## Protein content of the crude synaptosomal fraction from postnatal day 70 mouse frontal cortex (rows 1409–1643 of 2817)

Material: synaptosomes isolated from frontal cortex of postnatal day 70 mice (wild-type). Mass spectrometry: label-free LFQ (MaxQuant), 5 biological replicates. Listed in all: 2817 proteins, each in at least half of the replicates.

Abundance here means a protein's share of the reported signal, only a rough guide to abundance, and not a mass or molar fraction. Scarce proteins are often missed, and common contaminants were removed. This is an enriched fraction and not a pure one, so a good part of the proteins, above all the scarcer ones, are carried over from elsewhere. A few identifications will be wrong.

Akr7a2 (Aflatoxin B1 aldehyde reductase member 2): 77 ppm; Gpx1 (Glutathione peroxidase 1): 77 ppm; Uchl3/Uchl4 (Ubiquitin carboxyl-terminal hydrolase isozyme L3): 77 ppm; Chchd2 (Coiled-coil-helix-coiled-coil-helix domain-containing protein 2): 77 ppm; Uso1 (General vesicular transport factor p115): 77 ppm; Camsap3 (Calmodulin-regulated spectrin-associated protein 3): 77 ppm; Paics (Bifunctional phosphoribosylaminoimidazole carboxylase/phosphoribosylaminoimidazole succinocarboxamide synthetase): 77 ppm; Ppp1r1b (Protein phosphatase 1 regulatory subunit 1B): 77 ppm; Yars1 (Tyrosine--tRNA ligase, cytoplasmic): 76 ppm; Mink1 (Misshapen-like kinase 1): 76 ppm; Rims1 (Regulating synaptic membrane exocytosis protein 1): 76 ppm; Cops5 (COP9 signalosome complex subunit 5): 76 ppm.
Syt3 (Synaptotagmin-3): 76 ppm; Pip4k2a (Phosphatidylinositol 5-phosphate 4-kinase type-2 alpha): 76 ppm, detected in 3 of 5; Arsa (Arylsulfatase A): 76 ppm; Tmem163 (Transmembrane protein 163): 76 ppm; Txndc5 (Thioredoxin domain-containing protein 5): 76 ppm; Nedd8 (Ubiquitin-like protein NEDD8): 76 ppm; Acadm (Medium-chain specific acyl-CoA dehydrogenase, mitochondrial): 76 ppm; Mecr (Enoyl-[acyl-carrier-protein] reductase, mitochondrial): 75 ppm; Pdcd10 (Programmed cell death protein 10): 75 ppm; Btf3l4 (Transcription factor BTF3 homolog 4): 75 ppm; Eea1 (Early endosome antigen 1): 75 ppm; Stxbp6 (Syntaxin-binding protein 6): 75 ppm, detected in 4 of 5.
Slirp (SRA stem-loop-interacting RNA-binding protein, mitochondrial): 75 ppm; Slc7a14 (Solute carrier family 7 member 14): 75 ppm; Tmod1 (Tropomodulin-1): 75 ppm; Camk1d (Calcium/calmodulin-dependent protein kinase type 1D): 75 ppm; Dnpep (Aspartyl aminopeptidase): 75 ppm; Sptbn4 (Spectrin beta chain): 75 ppm; Stau1 (Double-stranded RNA-binding protein Staufen homolog 1): 75 ppm; Kcnma1 (Calcium-activated potassium channel subunit alpha-1): 75 ppm; Psmd7 (26S proteasome non-ATPase regulatory subunit 7): 75 ppm; Gabbr2 (Gamma-aminobutyric acid type B receptor subunit 2): 74 ppm; Mark3 (MAP/microtubule affinity-regulating kinase 3): 74 ppm; Pde1a (Dual specificity calcium/calmodulin-dependent 3',5'-cyclic nucleotide phosphodiesterase 1A): 74 ppm.
Tppp3 (Tubulin polymerization-promoting protein family member 3): 74 ppm; Mapt (Microtubule-associated protein tau): 74 ppm; Prmt8 (Protein arginine N-methyltransferase 8): 74 ppm; Slc25a46 (Mitochondrial outer membrane protein SLC25A46): 74 ppm; Fn3krp (Ketosamine-3-kinase): 74 ppm; Mast3 (Microtubule-associated serine/threonine-protein kinase 3): 74 ppm; Wdr48 (WD repeat-containing protein 48): 73 ppm; Isca1 (Iron-sulfur cluster assembly 1 homolog, mitochondrial): 73 ppm; Clpp (ATP-dependent Clp protease proteolytic subunit, mitochondrial): 73 ppm; Elavl4 (ELAV-like protein 4): 73 ppm; Pea15 (Astrocytic phosphoprotein PEA-15): 73 ppm; Slc25a27 (Mitochondrial uncoupling protein 4): 73 ppm.
Ap1g1 (AP-1 complex subunit gamma-1): 72 ppm; Chmp6 (Charged multivesicular body protein 6): 72 ppm; Psmd13 (26S proteasome non-ATPase regulatory subunit 13): 72 ppm; Usp9x (Ubiquitin carboxyl-terminal hydrolase 9X): 72 ppm; Ssr1 (Translocon-associated protein subunit alpha): 72 ppm, detected in 4 of 5; Lnpk (Endoplasmic reticulum junction formation protein lunapark): 72 ppm; Tmsb4x (Thymosin beta-4): 72 ppm; Elmod1 (ELMO domain-containing protein 1): 72 ppm; C1qa (Complement C1q subcomponent subunit A): 72 ppm; Ube2k (Ubiquitin-conjugating enzyme E2 K): 72 ppm; Nif3l1 (NIF3-like protein 1): 71 ppm; Me2 (NAD-dependent malic enzyme, mitochondrial): 71 ppm.
Prpsap2 (Phosphoribosyl pyrophosphate synthase-associated protein 2): 71 ppm; Vps13c (Intermembrane lipid transfer protein VPS13C): 71 ppm; Cul5 (Cullin-5): 71 ppm; Cacna2d3 (Voltage-dependent calcium channel subunit alpha-2/delta-3): 71 ppm; Hnrnpab (Heterogeneous nuclear ribonucleoprotein A/B): 71 ppm; Ncln (BOS complex subunit NCLN): 71 ppm; Pitpnm1 (Membrane-associated phosphatidylinositol transfer protein 1): 70 ppm; Pycr2 (Pyrroline-5-carboxylate reductase 2): 70 ppm; Cirbp (Cold-inducible RNA-binding protein): 70 ppm, detected in 4 of 5; Ttr (Transthyretin): 70 ppm; Ubr4 (E3 ubiquitin-protein ligase UBR4): 70 ppm; Snx3 (Sorting nexin-3): 70 ppm.
Trim3 (Tripartite motif-containing protein 3): 70 ppm; Clint1 (Clathrin interactor 1): 70 ppm; Pdk1 ([Pyruvate dehydrogenase (acetyl-transferring)] kinase isozyme 1, mitochondrial): 70 ppm; Clip2 (CAP-Gly domain-containing linker protein 2): 70 ppm; Strn (Striatin): 70 ppm; Kpna3 (Importin subunit alpha-4): 70 ppm; Xkr4 (XK-related protein 4): 70 ppm; Stx6 (Syntaxin-6): 70 ppm; Gmps (GMP synthase [glutamine-hydrolyzing]): 70 ppm; Ablim1 (Actin-binding LIM protein 1): 70 ppm; Xpnpep1 (Xaa-Pro aminopeptidase 1): 70 ppm; Fbxo41 (F-box only protein 41): 70 ppm.
Prrt3 (Proline-rich transmembrane protein 3): 70 ppm; Capn5 (Calpain-5): 70 ppm; Klc1 (Kinesin light chain 1): 69 ppm; Prepl (Prolyl endopeptidase-like): 69 ppm; Psmc3 (26S proteasome regulatory subunit 6A): 69 ppm; Myo6 (Unconventional myosin-VI): 69 ppm; Agpat3 (1-acyl-sn-glycerol-3-phosphate acyltransferase gamma): 69 ppm; Exoc8 (Exocyst complex component 8): 69 ppm; Arl3 (ADP-ribosylation factor-like protein 3): 69 ppm; Hdgf (Hepatoma-derived growth factor): 69 ppm; Sipa1l1 (Signal-induced proliferation-associated 1-like protein 1): 69 ppm; Apoa1 (Apolipoprotein A-I): 69 ppm.
Vps52 (Vacuolar protein sorting-associated protein 52 homolog): 69 ppm; Plxna4 (Plexin-A4): 69 ppm; Hip1r (Huntingtin-interacting protein 1-related protein): 69 ppm; Diras1 (GTP-binding protein Di-Ras1): 68 ppm; Gsta4 (Glutathione S-transferase A4): 68 ppm; Etf1 (Eukaryotic peptide chain release factor subunit 1): 68 ppm; Ufm1 (Ubiquitin-fold modifier 1): 68 ppm; Myh9 (Myosin-9): 68 ppm; Slc44a1 (Choline transporter-like protein 1): 68 ppm; Manf (Mesencephalic astrocyte-derived neurotrophic factor): 68 ppm; Psmd12 (26S proteasome non-ATPase regulatory subunit 12): 68 ppm; Abhd11 (sn-1-specific diacylglycerol lipase ABHD11): 68 ppm.
Hnrnpa3 (Heterogeneous nuclear ribonucleoprotein A3): 68 ppm; Snx5 (Sorting nexin-5): 68 ppm; Pls3 (Plastin-3): 68 ppm; Rab39b (Ras-related protein Rab-39B): 68 ppm; Septin4 (Septin-4): 68 ppm, detected in 4 of 5; Matr3 (Matrin-3): 68 ppm; Abhd16a (Phosphatidylserine lipase ABHD16A): 68 ppm; Tecpr1 (Tectonin beta-propeller repeat-containing protein 1): 68 ppm; Rbbp9 (Serine hydrolase RBBP9): 68 ppm, detected in 3 of 5; Slc12a2 (Solute carrier family 12 member 2): 67 ppm; Rab8a (Ras-related protein Rab-8A): 67 ppm; Gars1 (Glycine--tRNA ligase): 67 ppm.
Trp53i11 (Tumor protein p53-inducible protein 11): 67 ppm; Ppp2r5d (Serine/threonine-protein phosphatase 2A 56 kDa regulatory subunit): 67 ppm; Eif3b (Eukaryotic translation initiation factor 3 subunit B): 67 ppm; Sorbs2 (Sorbin and SH3 domain-containing protein 2): 67 ppm; Sh3glb1 (Endophilin-B1): 67 ppm; Psmb7 (Proteasome subunit beta type-7): 67 ppm; Rab15 (Ras-related protein Rab-15): 67 ppm; Vps51 (Vacuolar protein sorting-associated protein 51 homolog): 67 ppm; Eci2 (Enoyl-CoA delta isomerase 2): 67 ppm; Slc6a7 (Sodium-dependent proline transporter): 67 ppm; Aldh4a1 (Delta-1-pyrroline-5-carboxylate dehydrogenase, mitochondrial): 67 ppm; Fam131b (Protein FAM131B): 67 ppm.
Inpp1 (Inositol polyphosphate 1-phosphatase): 67 ppm; Tmx1 (Thioredoxin-related transmembrane protein 1): 67 ppm; Ppm1a (Protein phosphatase 1A): 67 ppm; Capza1 (F-actin-capping protein subunit alpha-1): 67 ppm; Cops2 (COP9 signalosome complex subunit 2): 66 ppm; Tomm40l (Mitochondrial import receptor subunit TOM40B): 66 ppm; Slc25a18 (Mitochondrial glutamate carrier 2): 66 ppm; Mccc2 (Methylcrotonoyl-CoA carboxylase beta chain, mitochondrial): 66 ppm; Vps4a (Vacuolar protein sorting-associated protein 4A): 66 ppm; Srm (Spermidine synthase): 66 ppm; Acsl3 (Fatty acid CoA ligase Acsl3): 66 ppm; Fundc2 (FUN14 domain-containing protein 2): 66 ppm.
Adss2 (Adenylosuccinate synthetase isozyme 2): 66 ppm; Faah (Fatty-acid amide hydrolase 1): 66 ppm; Lrrc4b (Leucine-rich repeat-containing protein 4B): 66 ppm; Cisd2 (CDGSH iron-sulfur domain-containing protein 2): 66 ppm; Glrx (Glutaredoxin-1): 66 ppm; Plxna1 (Plexin-A1): 65 ppm; Fkbp4 (Peptidyl-prolyl cis-trans isomerase FKBP4): 65 ppm; Brsk2 (Serine/threonine-protein kinase BRSK2): 65 ppm; Timm13 (Mitochondrial import inner membrane translocase subunit Tim13): 65 ppm; Ctnnd1 (Catenin delta-1): 65 ppm; Slc16a1 (Monocarboxylate transporter 1): 65 ppm; Capn2 (Calpain-2 catalytic subunit): 65 ppm.
Ermn (Ermin): 65 ppm; Pacsin2 (Protein kinase C and casein kinase substrate in neurons protein 2): 65 ppm; Eri3 (ERI1 exoribonuclease 3): 65 ppm; Nadk2 (NAD kinase 2, mitochondrial): 65 ppm; Uggt1 (UDP-glucose:glycoprotein glucosyltransferase 1): 64 ppm; Csde1 (Cold shock domain-containing protein E1): 64 ppm; M6pr (Cation-dependent mannose-6-phosphate receptor): 64 ppm; Prrc2c (Protein PRRC2C): 64 ppm; Stt3b (Dolichyl-diphosphooligosaccharide--protein glycosyltransferase subunit STT3B): 64 ppm; Arhgef7 (Rho guanine nucleotide exchange factor 7): 64 ppm; Rmdn3 (Regulator of microtubule dynamics protein 3): 64 ppm; Lypla1 (Acyl-protein thioesterase 1): 64 ppm, detected in 4 of 5.
Exoc2 (Exocyst complex component 2): 64 ppm; Cask (Peripheral plasma membrane protein CASK): 64 ppm; Ap2s1 (AP-2 complex subunit sigma): 64 ppm, detected in 3 of 5; Picalm (Phosphatidylinositol-binding clathrin assembly protein): 64 ppm; Ethe1 (Persulfide dioxygenase ETHE1, mitochondrial): 64 ppm; Stub1 (E3 ubiquitin-protein ligase CHIP): 64 ppm; Ptcd3 (Small ribosomal subunit protein mS39): 63 ppm; Sema7a (Semaphorin-7A): 63 ppm; Ddx3x/D1Pas1 (ATP-dependent RNA helicase DDX3X): 63 ppm; Slc27a4 (Long-chain fatty acid transport protein 4): 63 ppm; Suclg2 (Succinate--CoA ligase [GDP-forming] subunit beta, mitochondrial): 63 ppm; Klc2 (Kinesin light chain 2): 63 ppm.
Rps10 (Small ribosomal subunit protein eS10): 63 ppm, detected in 4 of 5; Cacna2d2 (Voltage-dependent calcium channel subunit alpha-2/delta-2): 63 ppm; Csnk1d (Casein kinase I isoform delta): 63 ppm; Mlc1 (Membrane protein MLC1): 63 ppm; Dpp6 (A-type potassium channel modulatory protein DPP6): 63 ppm; Ccdc47 (PAT complex subunit CCDC47): 63 ppm; Cit (Citron Rho-interacting kinase): 63 ppm; Prex1 (Phosphatidylinositol 3,4,5-trisphosphate-dependent Rac exchanger 1 protein): 63 ppm; Mpi (Mannose-6-phosphate isomerase): 63 ppm; Isoc2a (Isochorismatase domain-containing protein 2A): 63 ppm; Mtfp1 (Mitochondrial fission process protein 1): 63 ppm; Synrg (Synergin gamma): 63 ppm.
Fahd1 (Oxaloacetate tautomerase FAHD1, mitochondrial): 63 ppm; Vta1 (Vacuolar protein sorting-associated protein VTA1 homolog): 63 ppm; Atxn2 (Ataxin-2): 62 ppm; Arfip2 (Arfaptin-2): 62 ppm; Mtnd1 (NADH-ubiquinone oxidoreductase chain 1): 62 ppm; Gucy1b1 (Guanylate cyclase soluble subunit beta-1): 62 ppm; Twf1 (Twinfilin-1): 62 ppm; Chid1 (Chitinase domain-containing protein 1): 62 ppm; Eif5 (Eukaryotic translation initiation factor 5): 62 ppm; Nae1 (NEDD8-activating enzyme E1 regulatory subunit): 62 ppm; Acot11 (Acyl-coenzyme A thioesterase 11): 62 ppm; Mpp1 (55 kDa erythrocyte membrane protein): 62 ppm.
Tomm22 (Mitochondrial import receptor subunit TOM22 homolog): 62 ppm; Cdc42se2 (CDC42 small effector protein 2): 62 ppm, detected in 4 of 5; Nrxn2 (Neurexin-2): 62 ppm; Ctsl (Procathepsin L): 62 ppm; Grn (Progranulin): 61 ppm; Ptpra (Receptor-type tyrosine-protein phosphatase alpha): 61 ppm; Mat2b (Methionine adenosyltransferase 2 subunit beta): 61 ppm; Thnsl1 (Threonine synthase-like 1): 61 ppm; Tsg101 (Tumor susceptibility gene 101 protein): 61 ppm; Abhd6 (Monoacylglycerol lipase ABHD6): 61 ppm; Trappc3 (Trafficking protein particle complex subunit 3): 61 ppm, detected in 4 of 5; Phpt1 (14 kDa phosphohistidine phosphatase): 61 ppm, detected in 4 of 5.
Ogdh (2-oxoglutarate dehydrogenase complex component E1): 61 ppm; Pnp (Purine nucleoside phosphorylase): 61 ppm; Vim (Vimentin): 60 ppm; Khsrp (Far upstream element-binding protein 2): 60 ppm; Exoc5 (Exocyst complex component 5): 60 ppm; Inpp5a (Inositol polyphosphate-5-phosphatase A): 60 ppm; Nfs1 (Cysteine desulfurase): 60 ppm; Ndufa7 (NADH dehydrogenase [ubiquinone] 1 alpha subcomplex subunit 7): 60 ppm; Tardbp (TAR DNA-binding protein 43): 60 ppm; Fyn (Tyrosine-protein kinase Fyn): 60 ppm; Plcxd3 (PI-PLC X domain-containing protein 3): 60 ppm; Acadsb (Short/branched chain specific acyl-CoA dehydrogenase, mitochondrial): 60 ppm.
Stk24/Stk25 (Serine/threonine-protein kinase 24): 60 ppm; Adgrb1 (Adhesion G protein-coupled receptor B1): 60 ppm; Cep170 (Centrosomal protein of 170 kDa): 60 ppm; Prps1 (Ribose-phosphate pyrophosphokinase 1): 59 ppm; Setd7 (Histone-lysine N-methyltransferase SETD7): 59 ppm; Letmd1 (LETM1 domain-containing protein 1): 59 ppm; Eloc (Elongin-C): 59 ppm.